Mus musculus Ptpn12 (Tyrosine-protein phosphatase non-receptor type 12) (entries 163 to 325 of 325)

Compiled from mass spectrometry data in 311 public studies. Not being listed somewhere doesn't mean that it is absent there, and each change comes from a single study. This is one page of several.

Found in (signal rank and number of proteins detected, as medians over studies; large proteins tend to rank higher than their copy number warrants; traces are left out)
sciatic nerve  rank 4400 of 7000 (3 studies, 4300 to 4700)
hematopoietic progenitor cells  rank 4300 of 6600 (1 study)
primary neurons  rank 5100 of 9200 (1 study)
cerebral cortex  rank 4700 of 7900 (2 studies, 4600 to 4900)
stomach  rank 4700 of 7700 (1 study)
pancreatic islets  rank 4900 of 8500 (2 studies, 4400 to 5500)
retina  rank 4600 of 7300 (1 study)
thymus  rank 4900 of 8000 (1 study)
splenic red pulp macrophages  rank 4400 of 6400 (1 study)
gonadal adipose tissue  rank 4400 of 6400 (1 study)
Hepa 1-6 cells  rank 5000 of 7800 (1 study)
spinal cord  rank 4700 of 6900 (1 study)
large intestine  rank 5000 of 7300 (1 study)
striatum  rank 5600 of 8800 (1 study)
hepatoma cells  rank 5600 of 8600 (1 study)
thalamus  rank 5800 of 8800 (1 study)

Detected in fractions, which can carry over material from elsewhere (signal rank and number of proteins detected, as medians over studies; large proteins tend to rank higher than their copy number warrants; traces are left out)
lung, extracellular vesicles  rank 560 of 3600 (1 study)
dermal microvascular endothelial cells, extracellular vesicles  rank 750 of 3300 (1 study)
primary myoblasts, cytoplasm  rank 880 of 3800 (1 study)
C2C12 cells, cytoplasm  rank 1300 of 6900 (1 study)
small intestinal epithelial cells, cytosol  rank 1300 of 4900 (1 study)
bone marrow neutrophils, neutrophil extracellular traps  rank 1400 of 4600 (1 study)

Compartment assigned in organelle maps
actin-binding proteins  cortical neurons, primary neurons
cytoplasm  liver

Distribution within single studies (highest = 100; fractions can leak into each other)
blastocyst 100, morula 53, 8-cell embryo 30, late 2-cell embryo 22, down to 4-cell embryo 18
cultured microglia 100, BV-2 cells 78, microglia 6
fractions of neural stem cells: cytosol 100, whole 83, nucleus 24
fractions of 4T1 cells: small extracellular vesicles 100, large extracellular vesicles 86, blebbisomes 82, 2800 g pellet 24, down to motile vesicles 19

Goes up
MYCi361 vs untreated, both activated — primary B cells from mouse lymph nodes — 1.6× (n=3)
TLR9 ligand added vs none, in wild-type B cells stimulated with anti-IgM and anti-CD40 — splenic CD23+ B cells from mice, purified and stimulated in vitro — 2× (n=4)
TLR9 ligand added vs none, in Rock1 knockout B cells stimulated with anti-IgM and anti-CD40 — splenic CD23+ B cells from mice, purified and stimulated in vitro — 2.1× (n=4)
PGN4.9 nanoadjuvant vs no nanoadjuvant, in IL-4-polarised macrophages — bone marrow-derived macrophages from C57BL/6 mice differentiated in culture with M-CSF — 2.3× (n=3)
FOXK1 overexpression vs empty vector, both activated with CD3/CD28 for 48 h — primary CD4+ T cells from mice transduced with a Foxk1 vector vs primary CD4+ T cells from mice transduced with an empty vector — 2× (n=4)
PD184352 (2 uM) vs no inhibitor, both GP33-stimulated for 24 h — CD8 T cells sorted from lymph nodes of P14 TCR-transgenic mice after in vitro peptide stimulation — 1.6× (n=3)
lysolecithin lesion at 7 dpi vs no injection — corpus callosum of mice — 1.7× (n=4)
lysolecithin lesion at 14 dpi vs no injection — corpus callosum of mice — 1.8× (n=5)
2iL to serum/LIF for 1 day vs 2iL — mouse E14Tg2a embryonic stem cells — 1.6× (n=3)
medium from Atg7 knockout adipocytes vs medium from wild type adipocytes, both on high-fat diet — medium conditioned for 24 h by gonadal white adipose tissue adipocytes from high-fat-diet-fed mice — 1.7× (n=4)
Pam3CSK4 (100 ng/mL, 6 h) vs untreated — immortalized bone-marrow-derived macrophages from mice — 1.5× (n=3)
extracellular Kdo2-lipid A (1 ng/mL, 24 h) vs untreated — immortalized bone-marrow-derived macrophages from mice — 1.7× (n=3)
Pam3CSK4 priming then transfected Kdo2-lipid A vs untreated — immortalized bone-marrow-derived macrophages from mice — 1.7× (n=3)
Mycobacterium tuberculosis infection (MOI 5, 24 h) vs uninfected — J774.2 mouse macrophage cells — 6× (n=3)
ischemia-reperfusion injury vs sham, both on control diet — kidney of male mice — 1.8× (n=3)
ethanol vs untreated, in wild-type cells — mouse kidney medullary (KM) cells — 2.8× (n=3)
ethanol vs untreated, in Bbs4 knockout cells — mouse kidney medullary (KM) cells — 3.1× (n=3)
advanced NASH (fibrotic) vs normal — liver of mice — 1.5× (n=8)
hepatocyte-specific Atg7 knockout vs control — cytoplasmic fraction of livers from 3-month-old C57BL/6 mice — 2.5×
Neisseria OMVs (50 µg/mL, 24 h) vs PBS — mouse macrophages in culture — 1.5× (n=3)
8F mini-oocytes (day 21) vs in vivo fully grown oocytes — oocyte-like cells (mini-oocytes) induced in culture from mouse embryonic stem cells vs fully grown oocytes collected from ovaries of mice — 4.8× (n=3)
morula vs 8-cell embryo — mouse oocytes and preimplantation embryos — 1.7× (n=3)
RNF185 shRNA knockdown vs empty pLKO vector control — mouse prostate cancer MPC3 cells — 1.9× (n=3)
valinomycin vs vehicle — mouse NIH-3T3 fibroblasts — 2.3× (n=3)
cycloheximide vs control — mouse NIH/3T3 fibroblasts — 1.8× (n=4)
RANKL vs no RANKL, both with M-CSF and arginine — preosteoclasts derived from mouse bone marrow cells cultured with M-CSF — 1.7× (n=4)
round spermatids vs late diplotene spermatocytes — sorted male germ cells from mouse testis — 1.8× (n=3)

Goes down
activated vs naive — primary B cells from mouse lymph nodes — 3.1× (n=3)
LPS and IL-4 (24 h) vs naive — CD19+ B cells sorted from lymph nodes of adult C57BL/6 mice — 1.8× (n=3)
anti-CD40 + IL-4 (40 h) vs naive — B cells purified from lymph nodes of adult C57BL/6 mice — 2× (n=3)
anti-IgM (40 h) vs naive — B cells purified from lymph nodes of adult C57BL/6 mice — 6.1× (n=3)
anti-IgM + anti-CD40 (40 h) vs naive — B cells purified from lymph nodes of adult C57BL/6 mice — 7.8× (n=3)
anti-IgM + anti-CD40 + IL-4 (40 h) vs naive — B cells purified from lymph nodes of adult C57BL/6 mice — 3.3× (n=3)
anti-IgM + IL-4 (40 h) vs naive — B cells purified from lymph nodes of adult C57BL/6 mice — 2× (n=3)
4 weeks vs 1 week of age — brain of C57BL/6J mice — 1.7× (n=9)
CD3/CD28 activation for 24 h vs non-stimulated, empty vector — primary CD4+ T cells from mice transduced with an empty vector — 1.5× (n=4)
CD3/CD28 activation for 48 h vs non-stimulated, empty vector — primary CD4+ T cells from mice transduced with an empty vector — 1.9× (n=4)
CD3/CD28 stimulation for 48 h vs not stimulated, Foxk1 knockout — CD8+ T cells from wild-type mice — 2.2× (n=4)
CYLD-deficient vs wild-type, day 3 of reprogramming — mouse embryonic fibroblasts and early iPSC colonies during reprogramming with Yamanaka factors — 1.7× (n=3)
CYLD-deficient vs wild-type, day 4 of reprogramming — mouse embryonic fibroblasts and early iPSC colonies during reprogramming with Yamanaka factors — 2× (n=3)
day 3 vs day 0 of reprogramming, wild-type — mouse embryonic fibroblasts and early iPSC colonies during reprogramming with Yamanaka factors — 1.6× (n=3)
LPS (6 h) vs untreated — immortalized mouse macrophages (wild type) — 1.7× (n=3)
LPS (6 h) vs untreated, in MARCKS knockout cells — immortalized mouse macrophages with CRISPR MARCKS knockout — 1.8× (n=3)
4 weeks vs 1 week of age — kidney of C57BL/6J mice — 1.6× (n=10)
osmotic stress (sucrose 450 mosm/L, 24 h) vs control medium, both Bpgm knockdown — mouse embryonic fibroblast (MEF) cells — 1.7× (n=5)
24 h 2D culture of primary hepatocytes vs whole liver — primary hepatocytes isolated from liver of adult male C57BL/6NTac mice and 2D-cultured vs liver of adult male C57BL/6NTac mice — 2× (n=8)

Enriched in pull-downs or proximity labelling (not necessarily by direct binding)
astrocyte TurboID pull-down vs tdTomato control pull-down, both PBS-injected — streptavidin pull-downs of biotinylated proteins from cortex of adult mice with astrocyte-specific AAV expression — 3.9× (n=3)
astrocyte TurboID pull-down vs tdTomato control pull-down, both LPS-injected — streptavidin pull-downs of biotinylated proteins from cortex of adult mice with astrocyte-specific AAV expression — 8.7× (n=3)
BirA*-Roquin-1 pull-down vs BirA* alone — streptavidin pull-downs of BirA*-fusion proximity labeling in mouse embryonic fibroblasts (MEFs) — 2.2× (n=4)
BirA*-FAK proximity labelling vs BirA* control — streptavidin pull-downs of biotinylated proteins from mouse im-PSC-C2 pancreatic fibroblasts — quantified only in FAK bait (n=3)
BirA*-GIT1 proximity labelling vs BirA* alone — streptavidin pull-downs of biotinylated proteins from mouse im-PSC-C2 pancreatic fibroblasts — quantified only in GIT1 bait (n=3)
BirA*-ILK proximity labelling vs BirA* control — streptavidin pull-downs of biotinylated proteins from mouse im-PSC-C2 pancreatic fibroblasts — quantified only in ILK bait (n=3)
BirA*-β-Pix proximity labelling vs BirA* control — streptavidin pull-downs of biotinylated proteins from mouse im-PSC-C2 pancreatic fibroblasts — quantified only in β-Pix bait (n=3); this study has 2 more such comparisons
Hic-5-BirA* pull-down vs BirA* empty vector pull-down — streptavidin pull-downs of nuclear fractions from mouse squamous cell carcinoma cells expressing FAK — quantified only in Hic-5-BirA* (n=3)

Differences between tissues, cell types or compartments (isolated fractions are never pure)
MoVes vs small EVs — extracellular vesicles from mouse 4T1 breast cancer cells — 4.5× lower (n=3)
MoVes vs large EVs — extracellular vesicles from mouse 4T1 breast cancer cells — 5.1× lower (n=3)
isolated brain endothelial cells vs full brain tissue — Mus musculus — 11× higher (n=4)
dorsal spinal cord vs dorsal root ganglia — Mus musculus — quantified only in DRG (n=6)
lung vs kidney — Mus musculus — quantified only in lung (n=3)
lung vs liver, ZT7 — Mus musculus nuclear extract — 3.3× higher (n=3)
lung vs liver, ZT10 — Mus musculus nuclear extract — 3× higher (n=3)
mesangial cells vs endothelial cells — Mus musculus — 2.3× lower (n=5)
nucleus vs whole cell input — mouse neural stem cells — 3.4× lower (n=4)
nucleus vs cytosol — mouse neural stem cells — 4.2× lower (n=4)
podocytes vs endothelial cells — Mus musculus — 1.9× lower (n=5)

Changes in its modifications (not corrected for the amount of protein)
S331 phosphorylation (P35831): Fgfr2 lacking exon 18 overexpression vs GFP — mouse NMuMG mammary epithelial cells stably expressing the indicated construct — 1.6× higher (n=4)
S396 phosphorylation (P35831): ruxolitinib and EPO vs EPO alone, wild-type JAK2 — mouse Ba/F3 pro-B cells expressing JAK2 — 2.1× lower (n=4)
S396 phosphorylation (P35831): quizartinib (24 h) vs untreated — mouse Ba/F3 cells expressing FLT3-ITD with the insertion in the juxtamembrane domain — 1.7× lower (n=4)
S396 phosphorylation (P35831): day 3 vs day 1 after plating, wild-type Erk1 — mouse NIH3T3 cell clones stably expressing human Erk1 — 3.3× lower (n=3)
S396 phosphorylation (P35831): day 3 vs day 1 after plating, Erk1 R84H — mouse NIH3T3 cell clones stably expressing human Erk1 — 1.8× lower (n=3)
S396 phosphorylation (P35831): Fgfr2 lacking exon 18 overexpression vs GFP — mouse NMuMG mammary epithelial cells stably expressing the indicated construct — 1.6× higher (n=4)
S396 phosphorylation (P35831): Fgfr2 lacking exon 18 fused to Bicc1 vs full-length Fgfr2 fused to Bicc1 — mouse NMuMG mammary epithelial cells stably expressing the indicated construct — 1.8× higher (n=3)
S407 phosphorylation (P35831): ruxolitinib and EPO vs EPO alone, wild-type JAK2 — mouse Ba/F3 pro-B cells expressing JAK2 — 3.3× lower (n=4)
S407 phosphorylation (P35831): human ULK1 re-expression vs vector control, both starved in HBSS — ULK1/ULK2 double knockout mouse embryonic fibroblasts — 4.5× higher (n=5)
S434 phosphorylation (P35831): dexamethasone vs untreated, both insulin-stimulated — mouse 3T3-L1 adipocytes differentiated in culture — 1.5× lower (n=4)
S434 phosphorylation (P35831): Fgfr2 lacking exon 18 overexpression vs GFP — mouse NMuMG mammary epithelial cells stably expressing the indicated construct — 1.6× higher (n=4)
S434 phosphorylation (P35831): Fgfr2 lacking exon 18 fused to Bicc1 vs full-length Fgfr2 fused to Bicc1 — mouse NMuMG mammary epithelial cells stably expressing the indicated construct — 1.5× higher (n=3)
S448 phosphorylation (P35831): antimycin A vs untreated, both unstimulated — mouse 3T3-L1 adipocytes differentiated in culture — 2.3× lower (n=4)
S448 phosphorylation (P35831): 450 mOsm/l medium vs 350 mOsm/l control, both at 37 °C — quiescent primary lung fibroblasts from mice, grown to confluence in culture — 1.3× lower (n=2)
S448 phosphorylation (P35831): 32 °C vs 37 °C, both in 350 mOsm/l medium — quiescent primary lung fibroblasts from mice, grown to confluence in culture — 1.7× lower (n=2)
S448 phosphorylation (P35831): BVD-523 vs no inhibitor, Erk1 R84S, day 3 — mouse NIH3T3 cell clones stably expressing human Erk1 — 4.9× lower (n=3)
S448 phosphorylation (P35831): Fgfr2 lacking exon 18 overexpression vs GFP — mouse NMuMG mammary epithelial cells stably expressing the indicated construct — 4× higher (n=4)
S448 phosphorylation (P35831): Fgfr2 lacking exon 18 vs full-length Fgfr2 — mouse NMuMG mammary epithelial cells stably expressing the indicated construct — 2× higher (n=4)
S448 phosphorylation (P35831): Fgfr2 lacking exon 18 fused to Bicc1 vs full-length Fgfr2 fused to Bicc1 — mouse NMuMG mammary epithelial cells stably expressing the indicated construct — 1.6× higher (n=3)
S517 phosphorylation (P35831): 32 °C vs 37 °C, both in 350 mOsm/l medium — quiescent primary lung fibroblasts from mice, grown to confluence in culture — 1.5× higher (n=2)
S555 phosphorylation (P35831): Fgfr2 lacking exon 18 overexpression vs GFP — mouse NMuMG mammary epithelial cells stably expressing the indicated construct — 1.5× higher (n=4)
S555 phosphorylation (P35831): Fgfr2 lacking exon 18 fused to Bicc1 vs full-length Fgfr2 fused to Bicc1 — mouse NMuMG mammary epithelial cells stably expressing the indicated construct — 1.6× higher (n=3)
S587 phosphorylation (P35831): dexamethasone vs untreated, both insulin-stimulated — mouse 3T3-L1 adipocytes differentiated in culture — 2.4× lower (n=4)
S588 phosphorylation (P35831): dexamethasone vs untreated, both insulin-stimulated — mouse 3T3-L1 adipocytes differentiated in culture — 2.2× lower (n=4)
S603 phosphorylation (P35831): EPO vs untreated, wild-type JAK2 — mouse Ba/F3 pro-B cells expressing JAK2 — quantified only in WT untreated (n=4)
S606 phosphorylation (P35831): ruxolitinib and EPO vs EPO alone, wild-type JAK2 — mouse Ba/F3 pro-B cells expressing JAK2 — 3.8× lower (n=4)
S606 phosphorylation (P35831): BVD-523 vs no inhibitor, Erk1 R84S, day 3 — mouse NIH3T3 cell clones stably expressing human Erk1 — 4.1× higher (n=3)
S608 phosphorylation (P35831): ruxolitinib and EPO vs EPO alone, wild-type JAK2 — mouse Ba/F3 pro-B cells expressing JAK2 — quantified only in WT EPO (n=4)
S608 phosphorylation (P35831): MEK inhibitor vs DMSO — mouse Ba/F3 pro-B cells expressing JAK2 V617F — 1.8× lower (n=4)
S632 phosphorylation (P35831): day 3 vs day 1 after plating, wild-type Erk1 — mouse NIH3T3 cell clones stably expressing human Erk1 — 3.2× lower (n=3)
S632 phosphorylation (P35831): Fgfr2 lacking exon 18 overexpression vs GFP — mouse NMuMG mammary epithelial cells stably expressing the indicated construct — quantified only in Fgfr2-dE18 (n=4)
S632 phosphorylation (P35831): Fgfr2 lacking exon 18 vs full-length Fgfr2 — mouse NMuMG mammary epithelial cells stably expressing the indicated construct — quantified only in Fgfr2-dE18 (n=4)
S670 phosphorylation (P35831): chronic insulin vs untreated, both insulin-stimulated — mouse 3T3-L1 adipocytes differentiated in culture — 1.8× higher (n=4)
S670 phosphorylation (P35831): dexamethasone vs untreated, both insulin-stimulated — mouse 3T3-L1 adipocytes differentiated in culture — 1.7× lower (n=4)
S670 phosphorylation (P35831): TNF vs untreated, both insulin-stimulated — mouse 3T3-L1 adipocytes differentiated in culture — 2.1× higher (n=4)
S670 phosphorylation (P35831): dexamethasone vs untreated, both unstimulated — mouse 3T3-L1 adipocytes differentiated in culture — 2.3× lower (n=4)
S670 phosphorylation (P35831): TNF vs untreated, both unstimulated — mouse 3T3-L1 adipocytes differentiated in culture — 2.3× higher (n=4)
S670 phosphorylation (P35831): EPO vs untreated, wild-type JAK2 — mouse Ba/F3 pro-B cells expressing JAK2 — 1.7× lower (n=4)
S673 phosphorylation (P35831): chronic insulin vs untreated, both insulin-stimulated — mouse 3T3-L1 adipocytes differentiated in culture — 1.6× higher (n=4)
S673 phosphorylation (P35831): TNF vs untreated, both insulin-stimulated — mouse 3T3-L1 adipocytes differentiated in culture — 1.9× higher (n=4)
S673 phosphorylation (P35831): dexamethasone vs untreated, both unstimulated — mouse 3T3-L1 adipocytes differentiated in culture — 1.5× lower (n=4)
S673 phosphorylation (P35831): TNF vs untreated, both unstimulated — mouse 3T3-L1 adipocytes differentiated in culture — 1.9× higher (n=4)
S673 phosphorylation (P35831): EPO vs untreated, wild-type JAK2 — mouse Ba/F3 pro-B cells expressing JAK2 — 7.7× lower (n=4)
S673 phosphorylation (P35831): ruxolitinib and EPO vs EPO alone, wild-type JAK2 — mouse Ba/F3 pro-B cells expressing JAK2 — 5.1× higher (n=4)
S673 phosphorylation (P35831): Ybx1 shRNA knockdown vs non-targeting shRNA — mouse Ba/F3 pro-B cells expressing JAK2 V617F — 1.7× lower (n=4)
S673 phosphorylation (P35831): 32 °C vs 37 °C, both in 350 mOsm/l medium — quiescent primary lung fibroblasts from mice, grown to confluence in culture — 1.4× higher (n=2)
S673 phosphorylation (P35831): full-length Fgfr2 overexpression vs GFP — mouse NMuMG mammary epithelial cells stably expressing the indicated construct — 1.8× higher (n=4)
S673 phosphorylation (P35831): Fgfr2 lacking exon 18 overexpression vs GFP — mouse NMuMG mammary epithelial cells stably expressing the indicated construct — 2.2× higher (n=4)
S673 phosphorylation (P35831): Fgfr2 lacking exon 18 fused to Bicc1 vs full-length Fgfr2 fused to Bicc1 — mouse NMuMG mammary epithelial cells stably expressing the indicated construct — 1.5× higher (n=3)
S731 phosphorylation (P35831): 32 °C vs 37 °C, both in 350 mOsm/l medium — quiescent primary lung fibroblasts from mice, grown to confluence in culture — 1.9× higher (n=2)
S734 phosphorylation (P35831): dexamethasone vs untreated, both insulin-stimulated — mouse 3T3-L1 adipocytes differentiated in culture — 1.6× lower (n=4)
S734 phosphorylation (P35831): TNF vs untreated, both insulin-stimulated — mouse 3T3-L1 adipocytes differentiated in culture — 1.6× higher (n=4)
S734 phosphorylation (P35831): dexamethasone vs untreated, both unstimulated — mouse 3T3-L1 adipocytes differentiated in culture — 1.6× lower (n=4)
S734 phosphorylation (P35831): TNF vs untreated, both unstimulated — mouse 3T3-L1 adipocytes differentiated in culture — 1.6× higher (n=4)
S734 phosphorylation (P35831): EPO vs untreated, wild-type JAK2 — mouse Ba/F3 pro-B cells expressing JAK2 — 2.1× higher (n=4)
S734 phosphorylation (P35831): MEK inhibitor vs DMSO — mouse Ba/F3 pro-B cells expressing JAK2 V617F — 4.1× lower (n=4)
S734 phosphorylation (P35831): pilocarpine-induced status epilepticus vs mock treatment, both 24 h after, diazepam given to both — hippocampus of adult male C57BL/6N mice — 1.3× higher (n=4)
S734 phosphorylation (P35831): Fgfr2 lacking exon 18 overexpression vs GFP — mouse NMuMG mammary epithelial cells stably expressing the indicated construct — 1.9× higher (n=4)
S748 phosphorylation (P35831): BCNU and auranofin (2 h) vs untreated, both stimulated with insulin — 3T3-L1 adipocytes differentiated in culture from fibroblasts — 1.8× higher (n=4)
S748 phosphorylation (P35831): insulin (100 nM, 10 min) vs no insulin, in control cells — mouse 3T3-L1 adipocytes differentiated in culture — 1.5× higher (n=6)
S748 phosphorylation (P35831): TNF vs untreated, both unstimulated — mouse 3T3-L1 adipocytes differentiated in culture — 1.8× higher (n=4)
S748 phosphorylation (P35831): quizartinib (24 h) vs untreated — mouse Ba/F3 cells expressing FLT3-ITD with the insertion in the juxtamembrane domain — 2.4× lower (n=4)
S748 phosphorylation (P35831): quizartinib (24 h) vs untreated — mouse Ba/F3 cells expressing FLT3-ITD with the insertion in the tyrosine kinase domain — 2.6× lower (n=4)
S748 phosphorylation (P35831): p38a deletion (4-hydroxytamoxifen) vs ethanol vehicle — mouse mammary tumour cells with a conditional p38a (Mapk14) allele, SILAC-labelled cultures, phosphopeptide-enriched — 1.7× higher (n=7)
S748 phosphorylation (P35831): Fgfr2 lacking exon 18 overexpression vs GFP — mouse NMuMG mammary epithelial cells stably expressing the indicated construct — 2× higher (n=4)
S748 phosphorylation (P35831): Fgfr2 lacking exon 18 fused to Bicc1 vs full-length Fgfr2 fused to Bicc1 — mouse NMuMG mammary epithelial cells stably expressing the indicated construct — 1.6× higher (n=3)
T519 phosphorylation (P35831): HBSS starvation (1 h) vs fed DMEM, in ULK1-re-expressing cells — ULK1/ULK2 double knockout mouse embryonic fibroblasts — 1.9× higher (n=5)
T519 phosphorylation (P35831): Fgfr2 lacking exon 18 overexpression vs GFP — mouse NMuMG mammary epithelial cells stably expressing the indicated construct — 1.7× higher (n=4)
T746 phosphorylation (P35831): p38a deletion (4-hydroxytamoxifen) vs ethanol vehicle — mouse mammary tumour cells with a conditional p38a (Mapk14) allele, SILAC-labelled cultures, phosphopeptide-enriched — 1.9× higher (n=7)
Y64 phosphotyrosine (P35831): Fgfr2 lacking exon 18 vs full-length Fgfr2 — mouse NMuMG mammary epithelial cells stably expressing the indicated construct — 3.5× lower (n=3)